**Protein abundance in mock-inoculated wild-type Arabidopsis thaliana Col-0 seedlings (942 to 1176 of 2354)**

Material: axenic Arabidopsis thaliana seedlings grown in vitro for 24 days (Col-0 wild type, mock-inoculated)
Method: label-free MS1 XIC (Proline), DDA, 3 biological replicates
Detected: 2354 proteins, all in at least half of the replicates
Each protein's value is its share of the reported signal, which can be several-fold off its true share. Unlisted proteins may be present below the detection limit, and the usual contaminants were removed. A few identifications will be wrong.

Trans-cinnamate 4-monooxygenase (CYP73A5): 110 ppm; Small ribosomal subunit protein eS30z/eS30y/eS30x (RPS30A): 110 ppm; Prohibitin-4, mitochondrial (PHB4): 110 ppm; Glycerol-3-phosphate acyltransferase, chloroplastic (ATS1): 110 ppm; Peroxidase 69 (PER69): 110 ppm; Probable beta-D-xylosidase 6 (BXL6): 110 ppm; Pyruvate dehydrogenase E1 component subunit alpha-2, mitochondrial (IAR4): 110 ppm; Acetyl-CoA acetyltransferase 2 (ACCT2): 110 ppm.
Small ribosomal subunit protein eS24y (RPS24B): 110 ppm; Delta-1-pyrroline-5-carboxylate synthase B (P5CSB): 110 ppm; Protein DUF642 L-GALACTONO-1,4-LACTONE-RESPONSIVE GENE 2 (DGR2): 110 ppm; Cystine lyase CORI3 (CORI3): 110 ppm; P-loop containing nucleoside triphosphate hydrolases superfamily protein (At5g53540): 110 ppm; Zeta-carotene desaturase, chloroplastic/chromoplastic (ZDS1): 110 ppm; Allene oxide cyclase 4, chloroplastic (AOC4): 110 ppm; Large ribosomal subunit protein uL1x (RPL10AC): 110 ppm.
Small ribosomal subunit protein bS6c (RPS6): 110 ppm; Pyruvate dehydrogenase E1 component subunit alpha-1, mitochondrial (E1 ALPHA): 110 ppm; Pectin acetylesterase 11 (PAE11): 110 ppm; Chaperone protein dnaJ 3 (ATJ3): 110 ppm; PGR5-like protein 1A, chloroplastic (PGRL1A): 110 ppm; Outer envelope pore protein 16-1, chloroplastic (OEP161): 110 ppm; Proteasome subunit beta type-1 (PBF1): 110 ppm; Thylakoid lumenal 19 kDa protein, chloroplastic (At3g63540): 110 ppm.
26S proteasome non-ATPase regulatory subunit 8 homolog A (RPN12A): 110 ppm; NADP-dependent alkenal double bond reductase P2 (P2): 110 ppm; Thioesterase superfamily protein (At2g22230): 110 ppm; Glutathione S-transferase U5 (GSTU5): 110 ppm; Uracil phosphoribosyltransferase, chloroplastic (UPP): 110 ppm; Serine/threonine-protein phosphatase 2A 65 kDa regulatory subunit A alpha isoform (PP2AA1): 110 ppm; Ras-related protein RABA1a (RABA1A): 110 ppm; Polyadenylate-binding protein 8 (PAB8): 110 ppm.
Hyperosmolality-gated Ca2+ permeable channel 3.1 (OSCA3.1): 110 ppm; Nascent polypeptide-associated complex subunit alpha-like protein 2 (At3g49470): 110 ppm; Hexokinase-1 (HXK1): 110 ppm; Proteasome component (PCI) domain protein (At3g02200): 110 ppm; Aquaporin TIP2-1 (TIP2-1): 110 ppm; Probable sucrose-phosphatase 2 (SPP2): 110 ppm; Eukaryotic translation initiation factor 3 subunit A (TIF3A1): 110 ppm; P-loop containing nucleoside triphosphate hydrolases superfamily protein (At1g73110): 110 ppm.
alpha/beta-Hydrolases superfamily protein (At3g23600): 110 ppm; Stearoyl-[acyl-carrier-protein] 9-desaturase 7, chloroplastic (FAB2): 110 ppm; Thioesterase superfamily protein (At5g10160): 110 ppm; Proteasome subunit beta type-4 (PBG1): 110 ppm; 26S proteasome regulatory subunit 7 homolog A (RPT1A): 110 ppm; V-type proton ATPase subunit a2 (VHA-a2): 110 ppm; plastid transcriptionally active 17 (At1g80480): 110 ppm; Isocitrate dehydrogenase [NAD] catalytic subunit 6, mitochondrial (IDH6): 110 ppm.
2-isopropylmalate synthase 2, chloroplastic (IPMS2): 100 ppm; Large ribosomal subunit protein uL13w (RPL13AD): 100 ppm; Thioredoxin H5 (TRX5): 100 ppm; Methylmalonate-semialdehyde dehydrogenase [acylating], mitochondrial (ALDH6B2): 100 ppm; FAM10 family protein At4g22670 (At4g22670): 100 ppm; Acid beta-fructofuranosidase 4, vacuolar (BFRUCT4): 100 ppm; DEAD-box ATP-dependent RNA helicase 11 (RH11): 100 ppm; Haloacid dehalogenase-like hydrolase (HAD) superfamily protein (At5g45170): 100 ppm.
2-C-methyl-D-erythritol 2,4-cyclodiphosphate synthase, chloroplastic (ISPF): 100 ppm; NAD-dependent malic enzyme 2, mitochondrial (NAD-ME2): 100 ppm; Aluminium induced protein with YGL and LRDR motifs (At5g43830): 100 ppm; Caffeoyl-CoA O-methyltransferase 1 (CCOAOMT1): 100 ppm; Nucleoid-associated protein At4g30620, chloroplastic (At4g30620): 100 ppm; Polyadenylate-binding protein 2 (PAB2): 100 ppm; T-complex protein 1 subunit epsilon (CCT5): 100 ppm; Glycosyl hydrolase family protein (At5g20950): 100 ppm.
Bifunctional protein FolD 2 (FOLD2): 100 ppm; Nitrogen regulatory protein P-II homolog (GLB1): 100 ppm; Bifunctional 3-dehydroquinate dehydratase/shikimate dehydrogenase, chloroplastic (EMB3004): 100 ppm; Tropinone reductase homolog At2g29340 (At2g29340): 100 ppm; Acyl carrier protein 2, chloroplastic (ACP2): 100 ppm; Rhodanese/Cell cycle control phosphatase superfamily protein (At3g59780): 100 ppm; Histone H1.2 (At2g30620): 100 ppm; RNA polymerase I-associated factor PAF67 (At5g25754): 100 ppm.
unknown protein (At3g61870): 100 ppm; Protein LPA3 (LPA3): 100 ppm; ATP sulfurylase 4, chloroplastic (APS4): 100 ppm; Small ribosomal subunit protein eS27w (RPS27D): 100 ppm; Pyruvate dehydrogenase E1 component subunit beta-3, chloroplastic (E1-BETA-2): 99 ppm; Ras-related protein RABA2c (RABA2C): 99 ppm; Xyloglucan endotransglucosylase/hydrolase protein 4 (XTH4): 99 ppm; Branched-chain-amino-acid aminotransferase 3, chloroplastic (BCAT3): 99 ppm.
ATPase 11, plasma membrane-type (AHA11): 98 ppm; Peptidyl-prolyl cis-trans isomerase FKBP16-4, chloroplastic (FKBP16-4): 98 ppm; Diaminopimelate epimerase, chloroplastic (DAPF): 98 ppm; Proteasome subunit alpha type-3 (PAG1): 98 ppm; Dihydrolipoyllysine-residue acetyltransferase component 1 of pyruvate dehydrogenase complex, mitochondrial (LTA3): 97 ppm; Serine hydroxymethyltransferase 3, chloroplastic (SHM3): 97 ppm; Probable glutamate dehydrogenase 3 (GSH3): 97 ppm; UDP-glycosyltransferase 75D1 (UGT75D1): 97 ppm.
Red chlorophyll catabolite reductase, chloroplastic (RCCR): 97 ppm; BIIDXI-like protein At5g11420 (At5g11420): 97 ppm; T-complex protein 1 subunit gamma (CCT3): 97 ppm; Delta-1-pyrroline-5-carboxylate synthase A (P5CSA): 96 ppm; Lysine--tRNA ligase, cytoplasmic (At3g11710): 95 ppm; Copper transport protein CCH (CCH): 95 ppm; ATP-citrate synthase alpha chain protein 3 (ACLA-3): 95 ppm; Trifunctional UDP-glucose 4,6-dehydratase/UDP-4-keto-6-deoxy-D-glucose 3,5-epimerase/UDP-4-keto-L-rhamnose-reductase RHM2 (RHM2): 95 ppm.
Diaminopimelate decarboxylase 2, chloroplastic (LYSA2): 95 ppm; Proteasome subunit beta type-3-A (PBC1): 95 ppm; Imidazole glycerol phosphate synthase hisHF, chloroplastic (HISN4): 94 ppm; Ras-related protein RABA1e (RABA1E): 94 ppm; Trifunctional UDP-glucose 4,6-dehydratase/UDP-4-keto-6-deoxy-D-glucose 3,5-epimerase/UDP-4-keto-L-rhamnose-reductase RHM3 (RHM3): 94 ppm; Large ribosomal subunit protein bL19cy (At5g47190): 94 ppm; Aldolase-type TIM barrel family protein (At5g48220): 94 ppm; PsbP domain-containing protein 1, chloroplastic (PPD1): 94 ppm.
3-oxo-Delta(4,5)-steroid 5-beta-reductase (VEP1): 94 ppm; Bifunctional dTDP-4-dehydrorhamnose 3,5-epimerase/dTDP-4-dehydrorhamnose reductase (NRS/ER): 93 ppm; Eukaryotic translation initiation factor 2 subunit alpha homolog (At2g40290): 93 ppm; Protein disulfide isomerase-like 1-4 (PDIL1-4): 93 ppm; Thioredoxin F1, chloroplastic (At3g02730): 92 ppm; UDP-glycosyltransferase 73B1 (UGT73B1): 92 ppm; 4-hydroxy-3-methylbut-2-enyl diphosphate reductase, chloroplastic (ISPH): 92 ppm; Protochlorophyllide reductase C, chloroplastic (PORC): 91 ppm.
ATP synthase subunit O, mitochondrial (At5g13450): 91 ppm; Alternative NAD(P)H-ubiquinone oxidoreductase C1, chloroplastic/mitochondrial (NDC1): 91 ppm; Inner membrane protein ALBINO3, chloroplastic (ALB3): 91 ppm; Chalcone--flavanone isomerase 1 (CHI1): 91 ppm; Coatomer subunit beta-1 (At4g31480): 91 ppm; ABC transporter G family member 36 (ABCG36): 91 ppm; Proteasome subunit beta type-2-A (PBD1): 91 ppm; Auxin-induced in root cultures protein 12 (AIR12): 90 ppm.
Large ribosomal subunit protein bL27c (RPL27): 90 ppm; Pyruvate dehydrogenase E1 component subunit beta-2, chloroplastic (PDH-E1 BETA): 90 ppm; Aminoaldehyde dehydrogenase ALDH10A8, chloroplastic (ALDH10A8): 90 ppm; Adenine phosphoribosyltransferase 3 (APT3): 90 ppm; Eukaryotic translation initiation factor 3 subunit C (TIF3C1): 90 ppm; Thioredoxin reductase 1, mitochondrial (NTR1): 90 ppm; 3'(2'),5'-bisphosphate nucleotidase 1 (SAL1): 90 ppm; Large ribosomal subunit protein eL19z (RPL19B): 89 ppm.
Importin subunit alpha-2 (IMPA2): 89 ppm; Arginase 2, chloroplastic/mitochondrial (ARGAH2): 89 ppm; ATP phosphoribosyltransferase 2, chloroplastic (HISN1B): 89 ppm; Eukaryotic initiation factor 4A-III homolog (EIF4A3): 89 ppm; Uridine 5'-monophosphate synthase (PYRE-F): 89 ppm; Glutamyl-tRNA(Gln) amidotransferase subunit B, chloroplastic/mitochondrial (GATB): 88 ppm; Acetyl-coenzyme A synthetase, chloroplastic/glyoxysomal (ACS): 88 ppm; Alpha-glucan water dikinase 1, chloroplastic (GWD1): 88 ppm.
Probable sucrose-phosphate synthase 2 (SPS2): 88 ppm; Large ribosomal subunit protein P2y (RPP2B): 88 ppm; Pyruvate, phosphate dikinase regulatory protein 1, chloroplastic (RP1): 87 ppm; TRAF-like family protein (At1g58270): 87 ppm; Isocitrate dehydrogenase [NAD] regulatory subunit 1, mitochondrial (IDH1): 87 ppm; unknown protein (At2g45990): 87 ppm; Ribulose-5-phosphate-3-epimerase, chloroplastic (RPE): 87 ppm; NADPH:quinone oxidoreductase (NQR): 86 ppm.
Phosphoribosylaminoimidazole-succinocarboxamide synthase, chloroplastic (PUR7): 86 ppm; Peroxisomal acyl-coenzyme A oxidase 1 (ACX1): 86 ppm; Berberine bridge enzyme-like 19 (At4g20830): 86 ppm; Protein YCF54, chloroplastic (YCF54): 86 ppm; Ras-related protein RABG3b (RABG3B): 86 ppm; Adenine nucleotide alpha hydrolases-like superfamily protein (At2g21620): 86 ppm; 26S proteasome non-ATPase regulatory subunit 4 homolog (RPN10): 86 ppm; Peroxidase 71 (PER71): 86 ppm.
Allene oxide synthase, chloroplastic (CYP74A): 85 ppm; unknown protein. (At2g21385): 85 ppm; ATP-dependent Clp protease proteolytic subunit-related protein 3, chloroplastic (CLPR3): 85 ppm; Glucose-6-phosphate 1-dehydrogenase 5, cytoplasmic (G6PD5): 85 ppm; Glutamate--tRNA ligase, cytoplasmic (At5g26710): 85 ppm; Peptidyl-prolyl cis-trans isomerase CYP26-2, chloroplastic (CYP26-2): 85 ppm; Protein REDUCED CHLOROPLAST COVERAGE 2 (REC2): 84 ppm; FAD/NAD(P)-binding oxidoreductase family protein (At1g57770): 84 ppm.
Peroxisomal 2,4-dienoyl-CoA reductase [(3E)-enoyl-CoA-producing] (At3g12800): 84 ppm; Fumarate hydratase 2 (FUM2): 84 ppm; Small ribosomal subunit protein bS16cy (RPS16-1): 84 ppm; 26S proteasome non-ATPase regulatory subunit 12 homolog A (RPN5A): 84 ppm; Dihydrolipoyllysine-residue succinyltransferase component of 2-oxoglutarate dehydrogenase complex 2, mitochondrial (At4g26910): 84 ppm; 6-phosphogluconolactonase 3, chloroplastic (PGL3): 84 ppm; Prohibitin-2, mitochondrial (PHB2): 83 ppm; Rubisco accumulation factor 1.1, chloroplastic (RAF1.1): 83 ppm.
Heavy metal transport/detoxification superfamily protein (At5g14910): 83 ppm; Uncharacterized protein At2g27730, mitochondrial (At2g27730): 82 ppm; Glyoxylate/succinic semialdehyde reductase 2, chloroplastic (GLYR2): 82 ppm; Probable plastid-lipid-associated protein 8, chloroplastic (PAP8): 82 ppm; Large ribosomal subunit protein bL17c (RPL17): 82 ppm; Phosphoserine aminotransferase 2, chloroplastic (PSAT2): 82 ppm; DNA-directed RNA polymerase subunit beta' (rpoC1): 82 ppm; 26S proteasome non-ATPase regulatory subunit 2 homolog B (RPN1B): 81 ppm.
Zinc-binding dehydrogenase family protein (At5g17000): 81 ppm; Thiohydroximate-O-sulfate sulfur/sulfate-lyase (nitrile-forming) NSP5 (NSP5): 81 ppm; NAD(P)-binding Rossmann-fold superfamily protein (At4g31530): 81 ppm; Glycerophosphodiester phosphodiesterase GDPDL1 (GDPDL1): 81 ppm; 26S proteasome non-ATPase regulatory subunit 14 homolog (RPN11): 81 ppm; rRNA 2'-O-methyltransferase fibrillarin 1 (FIB1): 81 ppm; ATP-dependent Clp protease proteolytic subunit 3, chloroplastic (CLPP3): 80 ppm; Translocase of chloroplast 159, chloroplastic (TOC159): 80 ppm.
Indole-3-acetic acid-amido synthetase GH3.15 (GH3.15): 80 ppm; Nucleosome assembly protein 1;1 (NAP1;1): 80 ppm; 26S proteasome non-ATPase regulatory subunit 3 homolog B (RPN3B): 80 ppm; Calvin cycle protein CP12-1, chloroplastic (CP12-1): 80 ppm; ARM repeat superfamily protein (At3g62530): 79 ppm; N-terminal acetyltransferase A complex auxiliary subunit NAA15 (NAA15): 79 ppm; Diaminopimelate decarboxylase 1, chloroplastic (LYSA1): 79 ppm; Nucleic acid-binding, OB-fold-like protein (At2g40660): 79 ppm.
GMP synthase (glutamine-hydrolyzing), putative / glutamine amidotransferase, putative (At1g63660): 79 ppm; Nucleosome assembly protein 1;3 (NAP1;3): 79 ppm; Alpha-xylosidase 1 (XYL1): 79 ppm; Cell division protein FtsZ homolog 2-1, chloroplastic (FTSZ2-1): 79 ppm; Nitrate reductase [NADH] 1 (NIA1): 78 ppm; Acetolactate synthase small subunit 1, chloroplastic (AHASS1): 78 ppm; UDP-glycosyltransferase 88A1 (UGT88A1): 78 ppm; unknown protein (At2g43945): 78 ppm.
Damage-control phosphatase At2g17340 (At2g17340): 77 ppm; Proteasome subunit beta type-5-B (PBE2): 77 ppm; Monocopper oxidase-like protein SKU5 (SKU5): 77 ppm; Dihydrolipoyllysine-residue succinyltransferase component of 2-oxoglutarate dehydrogenase complex 1, mitochondrial (At5g55070): 77 ppm; Threonine--tRNA ligase, chloroplastic/mitochondrial 2 (EMB2761): 76 ppm; ATP phosphoribosyltransferase 1, chloroplastic (HISN1A): 76 ppm; ATP synthase subunit d, mitochondrial (At3g52300): 76 ppm; Bifunctional purple acid phosphatase 26 (PAP26): 76 ppm.
Phragmoplastin DRP1A (DRP1A): 76 ppm; 3-dehydroquinate synthase, chloroplastic (DHQS): 76 ppm; Fasciclin-like arabinogalactan protein 10 (FLA10): 76 ppm; Uncharacterized oxidoreductase At4g09670 (At4g09670): 76 ppm; Zeaxanthin epoxidase, chloroplastic (ZEP): 75 ppm; ARM repeat superfamily protein (At5g36230): 75 ppm; Succinate--CoA ligase [ADP-forming] subunit alpha-1, mitochondrial (At5g08300): 75 ppm; Rhodanese-like domain-containing protein 9, chloroplastic (STR9): 75 ppm.
Glutamate--tRNA ligase, chloroplastic/mitochondrial (OVA3): 75 ppm; unknown protein (At2g21960): 75 ppm; Protein ACTIVITY OF BC1 COMPLEX KINASE 1, chloroplastic (ABC1K1): 75 ppm; TRAF-like family protein (At3g20370): 75 ppm; Probable xyloglucan endotransglucosylase/hydrolase protein 7 (XTH7): 75 ppm; K(+) efflux antiporter 1, chloroplastic (KEA1): 74 ppm; Nudix hydrolase 3 (NUDT3): 74 ppm; Thylakoid lumenal 15 kDa protein 1, chloroplastic (At2g44920): 74 ppm.
Ras-related protein RABA4b (RABA4B): 74 ppm; Glyceraldehyde-3-phosphate dehydrogenase GAPCP1, chloroplastic (GAPCP1): 74 ppm; Amidophosphoribosyltransferase 2, chloroplastic (ASE2): 74 ppm; Guanosine nucleotide diphosphate dissociation inhibitor 1 (GDI1): 74 ppm; Calnexin homolog 2 (At5g07340): 73 ppm; rRNA 2'-O-methyltransferase fibrillarin 2 (FIB2): 73 ppm; Ras-related protein RABA4c (RABA4C): 73 ppm; NADPH-dependent aldehyde reductase-like protein, chloroplastic (At3g03980): 73 ppm.
Endochitinase At2g43590 (At2g43590): 73 ppm; ketose-bisphosphate aldolase class-II family protein (At1g18270): 73 ppm; 5'-methylthioadenosine nucleosidase (MTN1): 73 ppm.